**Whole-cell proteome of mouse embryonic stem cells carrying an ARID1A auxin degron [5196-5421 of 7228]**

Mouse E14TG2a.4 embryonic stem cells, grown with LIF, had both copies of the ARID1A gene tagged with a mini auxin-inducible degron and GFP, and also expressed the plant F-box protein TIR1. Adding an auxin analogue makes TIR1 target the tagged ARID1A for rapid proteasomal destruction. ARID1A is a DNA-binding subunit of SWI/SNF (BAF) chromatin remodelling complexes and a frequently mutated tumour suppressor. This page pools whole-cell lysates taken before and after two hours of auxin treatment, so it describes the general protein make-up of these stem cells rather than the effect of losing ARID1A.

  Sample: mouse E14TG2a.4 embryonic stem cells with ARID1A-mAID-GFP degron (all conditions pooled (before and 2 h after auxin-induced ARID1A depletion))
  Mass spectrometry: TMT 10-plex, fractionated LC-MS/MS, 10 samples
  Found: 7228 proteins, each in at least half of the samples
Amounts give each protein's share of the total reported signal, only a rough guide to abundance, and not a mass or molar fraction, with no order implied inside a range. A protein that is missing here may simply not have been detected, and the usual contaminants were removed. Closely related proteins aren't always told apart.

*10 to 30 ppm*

| gene name | name |
| --- | --- |
| Acox3 | Peroxisomal acyl-coenzyme A oxidase 3 |
| Alas1 | 5-aminolevulinate synthase, non-specific, mitochondrial |
| Apoo | MICOS complex subunit Mic26 |
| Arfrp1 | ADP-ribosylation factor-related protein 1 |
| Asap1 | Arf-GAP with SH3 domain, ANK repeat and PH domain-containing protein 1 |
| Asap2 | Arf-GAP with SH3 domain, ANK repeat and PH domain-containing protein 2 |
| Atg13 | Autophagy-related protein 13 |
| Bltp3b | Bridge-like lipid transfer protein family member 3B |
| C1d | Nuclear nucleic acid-binding protein C1D |
| Camk1 | Calcium/calmodulin-dependent protein kinase type 1 |
| Camk2d/Camk2a | Calcium/calmodulin-dependent protein kinase type II subunit delta |
| Cenpu | Centromere protein U |
| Commd2 | COMM domain-containing protein 2 |
| Coprs | Coordinator of PRMT5 and differentiation stimulator |
| Dhx57 | Putative ATP-dependent RNA helicase DHX57 |
| Dpcd | Protein DPCD |
| Dtx3l | E3 ubiquitin-protein ligase DTX3L |
| Emc10 | ER membrane protein complex subunit 10 |
| Faah | Fatty-acid amide hydrolase 1 |
| Fahd1 | Oxaloacetate tautomerase FAHD1, mitochondrial |
| Fam133b | Protein FAM133B |
| Fbxo3 | F-box only protein 3 |
| Gid4 | Glucose-induced degradation protein 4 homolog |
| Gls2 | Glutaminase liver isoform, mitochondrial |
| Hsdl1 | Inactive hydroxysteroid dehydrogenase-like protein 1 |
| Hykk | Hydroxylysine kinase |
| Ino80c | INO80 complex subunit C |
| Kctd10 | BTB/POZ domain-containing adapter for CUL3-mediated RhoA degradation protein 3 |
| Kdelr1 | ER lumen protein-retaining receptor 1 |
| Kirrel1 | Kin of IRRE-like protein 1 |
| Lclat1 | Lysocardiolipin acyltransferase 1 |
| Lcmt2 | tRNA wybutosine-synthesizing protein 4 |
| Ldb1 | LIM domain-binding protein 1 |
| Ldlrap1 | Low density lipoprotein receptor adapter protein 1 |
| Lyrm9 | LYR motif-containing protein 9 |
| Map2k5 | Dual specificity mitogen-activated protein kinase kinase 5 |
| Map4k3 | Mitogen-activated protein kinase kinase kinase kinase 3 |
| Mettl18 | Histidine protein methyltransferase 1 homolog |
| Micos10 | MICOS complex subunit Mic10 |
| Mnt | Max-binding protein MNT |
| Mrm3 | rRNA methyltransferase 3, mitochondrial |
| Mrps33 | Small ribosomal subunit protein mS33 |
| Mthfr | Methylenetetrahydrofolate reductase (NADPH) |
| Ndufa3 | NADH dehydrogenase [ubiquinone] 1 alpha subcomplex subunit 3 |
| Nedd8 | Ubiquitin-like protein NEDD8 |
| Neurl4 | Neuralized-like protein 4 |
| Nfatc3 | Nuclear factor of activated T-cells, cytoplasmic 3 |
| Pcbp3 | Poly(rC)-binding protein 3 |
| Plekhm2 | Pleckstrin homology domain-containing family M member 2 |
| Prkacb | cAMP-dependent protein kinase catalytic subunit beta |
| Q91WD4 | UPF0415 protein C7orf25 homolog |
| Q9CPS8 | Small membrane A-kinase anchor protein |
| Rarg | Retinoic acid receptor gamma |
| Rasa2 | Ras GTPase-activating protein 2 |
| Rbfa | Putative ribosome-binding factor A, mitochondrial |
| Rec114 | Meiotic recombination protein REC114 |
| Ric1 | Guanine nucleotide exchange factor subunit RIC1 |
| S100pbp | S100P-binding protein |
| Shq1 | Protein SHQ1 homolog |
| Slc43a1 | Large neutral amino acids transporter small subunit 3 |
| Smug1 | Single-strand selective monofunctional uracil DNA glycosylase |
| Sorl1 | Sortilin-related receptor |
| Spg21 | Maspardin |
| Spry2 | Protein sprouty homolog 2 |
| Srxn1 | Sulfiredoxin-1 |
| Stx16 | Syntaxin-16 |
| Sycp3 | Synaptonemal complex protein 3 |
| Tmx4 | Thioredoxin-related transmembrane protein 4 |
| Tube1 | Tubulin epsilon chain |
| Uimc1 | BRCA1-A complex subunit RAP80 |
| Uqcc2 | Ubiquinol-cytochrome c reductase complex assembly factor 2 |
| Vhl | von Hippel-Lindau disease tumor suppressor |
| Vps37b | Vacuolar protein sorting-associated protein 37B |
| Vps8 | Vacuolar protein sorting-associated protein 8 homolog |
| Zdhhc13 | Palmitoyltransferase ZDHHC13 |
| Zmat5 | Zinc finger matrin-type protein 5 |
| Znf280d | Zinc finger protein 280D |
| Znf740 | Zinc finger protein 740 |

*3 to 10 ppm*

| gene | description |
| --- | --- |
| Abi2 | Abl interactor 2 |
| Acbd5 | Acyl-CoA-binding domain-containing protein 5 |
| Alg6 | Dolichyl pyrophosphate Man9GlcNAc2 alpha-1,3-glucosyltransferase |
| Alkbh7 | Alpha-ketoglutarate-dependent dioxygenase alkB homolog 7, mitochondrial |
| Anapc16 | Anaphase-promoting complex subunit 16 |
| Ankrd10 | Ankyrin repeat domain-containing protein 10 |
| Ankrd54 | Ankyrin repeat domain-containing protein 54 |
| Ap4m1 | AP-4 complex subunit mu-1 |
| Arhgef12 | Rho guanine nucleotide exchange factor 12 |
| Arl15 | ADP-ribosylation factor-like protein 15 |
| Asb3 | Ankyrin repeat and SOCS box protein 3 |
| Atp6ap2 | Renin receptor |
| Atp6v0a4 | V-type proton ATPase 116 kDa subunit a 4 |
| Bcl10 | B-cell lymphoma/leukemia 10 |
| Bin1 | Myc box-dependent-interacting protein 1 |
| Bltp2 | Bridge-like lipid transfer protein family member 2 |
| Ccdc127 | Coiled-coil domain-containing protein 127 |
| Ccdc77 | Coiled-coil domain-containing protein 77 |
| Ccp110 | Centriolar coiled-coil protein of 110 kDa |
| Cdk2ap1 | Cyclin-dependent kinase 2-associated protein 1 |
| Cenpi | Centromere protein I |
| Cep250 | Centrosome-associated protein CEP250 |
| Cep350 | Centrosome-associated protein 350 |
| Cep68 | Centrosomal protein of 68 kDa |
| Cibar1 | CBY1-interacting BAR domain-containing protein 1 |
| Clptm1l | Lipid scramblase CLPTM1L |
| Coa5 | Cytochrome c oxidase assembly factor 5 |
| Cox19 | Cytochrome c oxidase assembly protein COX19 |
| Cryab | Alpha-crystallin B chain |
| Crym | Ketimine reductase mu-crystallin |
| Dapp1 | Dual adapter for phosphotyrosine and 3-phosphotyrosine and 3-phosphoinositide |
| Dlg3 | Disks large homolog 3 |
| Dmxl2 | DmX-like protein 2 |
| Dsn1 | Kinetochore-associated protein DSN1 homolog |
| Dsp | Desmoplakin |
| Dtl | Denticleless protein homolog |
| Dusp6 | Dual specificity protein phosphatase 6 |
| Dxo | Decapping and exoribonuclease protein |
| Eapp | E2F-associated phosphoprotein |
| Elovl1 | Very long chain fatty acid elongase 1 |
| Ephb3 | Ephrin type-B receptor 3 |
| Fam107b | Protein FAM107B |
| Fam193b | Protein FAM193B |
| Fastkd1 | FAST kinase domain-containing protein 1, mitochondrial |
| Fbp2 | Fructose-1,6-bisphosphatase isozyme 2 |
| Fmnl2 | Formin-like protein 2 |
| Fnip1 | Folliculin-interacting protein 1 |
| Foxp4 | Forkhead box protein P4 |
| Fthl17e | Ferritin heavy polypeptide-like 17E |
| Fzd7 | Frizzled-7 |
| Galnt2 | Polypeptide N-acetylgalactosaminyltransferase 2 |
| Gatad1 | GATA zinc finger domain-containing protein 1 |
| Ggh | Gamma-glutamyl hydrolase |
| Gon7 | EKC/KEOPS complex subunit GON7 |
| Gorab | RAB6-interacting golgin |
| Gpcpd1 | Glycerophosphocholine phosphodiesterase GPCPD1 |
| Gpn2 | GPN-loop GTPase 2 |
| Gtf2a1 | Transcription initiation factor IIA subunit 1 |
| Hdgfl3 | Hepatoma-derived growth factor-related protein 3 |
| Hsf2bp | Heat shock factor 2-binding protein |
| Hunk | Hormonally up-regulated neu tumor-associated kinase |
| Iap | IgE-binding protein |
| Kdm1b | Lysine-specific histone demethylase 1B |
| Kdm4a | Lysine-specific demethylase 4A |
| Kdm8 | Bifunctional peptidase and arginyl-hydroxylase JMJD5 |
| Kifap3 | Kinesin-associated protein 3 |
| Klf2 | Krueppel-like factor 2 |
| Lgals6 | Galectin-6 |
| Lipe | Hormone-sensitive lipase |
| Mageb16 | Melanoma-associated antigen B16 |
| Mbnl1 | Muscleblind-like protein 1 |
| Mcfd2 | Multiple coagulation factor deficiency protein 2 homolog |
| Mcph1 | Microcephalin |
| Med26 | Mediator of RNA polymerase II transcription subunit 26 |
| Mif4gd | MIF4G domain-containing protein |
| Mitd1 | MIT domain-containing protein 1 |
| Mmgt1 | ER membrane protein complex subunit 5 |
| Mocs2 | Molybdopterin synthase sulfur carrier subunit |
| Mtrfr | Mitochondrial translation release factor in rescue |
| Myo7a | Unconventional myosin-VIIa |
| Napepld | N-acyl-phosphatidylethanolamine-hydrolyzing phospholipase D |
| Nectin1 | Nectin-1 |
| Nefl | Neurofilament light polypeptide |
| Neil2 | Endonuclease 8-like 2 |
| Nkiras2 | NF-kappa-B inhibitor-interacting Ras-like protein 2 |
| Nopchap1 | NOP protein chaperone 1 |
| Notch2 | Neurogenic locus notch homolog protein 2 |
| Npc1 | NPC intracellular cholesterol transporter 1 |
| Nsun6 | tRNA (cytosine(72)-C(5))-methyltransferase NSUN6 |
| Nup42 | Nucleoporin NUP42 |
| Nynrin | Protein NYNRIN |
| Ogfod3 | 2-oxoglutarate and iron-dependent oxygenase domain-containing protein 3 |
| Oip5 | Protein Mis18-beta |
| Osgepl1 | tRNA N6-adenosine threonylcarbamoyltransferase, mitochondrial |
| Ovca2 | Esterase OVCA2 |
| Pdpr | Pyruvate dehydrogenase phosphatase regulatory subunit, mitochondrial |
| Pdzd8 | PDZ domain-containing protein 8 |
| Pfn2 | Profilin-2 |
| Phf21a | PHD finger protein 21A |
| Pias1 | E3 SUMO-protein ligase PIAS1 |
| Pigx | GPI alpha-1,4-mannosyltransferase I, stabilizing subunit |
| Plxna3 | Plexin-A3 |
| Ppp4r3b | Serine/threonine-protein phosphatase 4 regulatory subunit 3B |
| Prdm10 | PR domain zinc finger protein 10 |
| Prkag2 | 5'-AMP-activated protein kinase subunit gamma-2 |
| Pwwp2a | PWWP domain-containing protein 2A |
| Q9D7E4 | UPF0449 protein C19orf25 homolog |
| Rad51c | DNA repair protein RAD51 homolog 3 |
| Rapgef2 | Rap guanine nucleotide exchange factor 2 |
| Rasa4 | Ras GTPase-activating protein 4 |
| Recql | ATP-dependent DNA helicase Q1 |
| Rilpl1 | RILP-like protein 1 |
| Rint1 | RAD50-interacting protein 1 |
| Rnf181 | E3 ubiquitin-protein ligase RNF181 |
| Rpl37 | Large ribosomal subunit protein eL37 |
| Rpp14 | Ribonuclease P protein subunit p14 |
| Rtkn2 | Rhotekin-2 |
| S100a13 | Protein S100-A13 |
| Sbf2 | Myotubularin-related protein 13 |
| Scamp2 | Secretory carrier-associated membrane protein 2 |
| Scd2/Scd4/Scd3/… | Stearoyl-CoA desaturase 2 |
| Sec11c | Signal peptidase complex catalytic subunit SEC11C |
| Sec61a2 | Protein transport protein Sec61 subunit alpha isoform 2 |
| Sh3pxd2a | SH3 and PX domain-containing protein 2A |
| Slc15a1 | Solute carrier family 15 member 1 |
| Slc4a11 | Solute carrier family 4 member 11 |
| Spp1 | Osteopontin |
| Ssbp3 | Single-stranded DNA-binding protein 3 |
| Swsap1 | ATPase SWSAP1 |
| Taf1b | TATA box-binding protein-associated factor RNA polymerase I subunit B |
| Them6 | Protein THEM6 |
| Timm29 | Mitochondrial import inner membrane translocase subunit Tim29 |
| Tmem259 | Membralin |
| Tomm7 | Mitochondrial import receptor subunit TOM7 homolog |
| Traf6 | TNF receptor-associated factor 6 |
| Trp53i11 | Tumor protein p53-inducible protein 11 |
| Ttc3 | E3 ubiquitin-protein ligase TTC3 |
| Ttl | Tubulin--tyrosine ligase |
| Ube2h | Ubiquitin-conjugating enzyme E2 H |
| Wdr47 | WD repeat-containing protein 47 |
| Wdr90 | WD repeat-containing protein 90 |
| Wrn | Bifunctional 3'-5' exonuclease/ATP-dependent helicase WRN |
| Zcchc4 | rRNA N(6)-adenosine-methyltransferase ZCCHC4 |
| Zfp42 | Zinc finger protein 42 |
| Zic2 | Zinc finger protein ZIC 2 |
| Zmiz2 | Zinc finger MIZ domain-containing protein 2 |
| Znf131 | Zinc finger protein 131 |
| Zyg11b | Protein zyg-11 homolog B |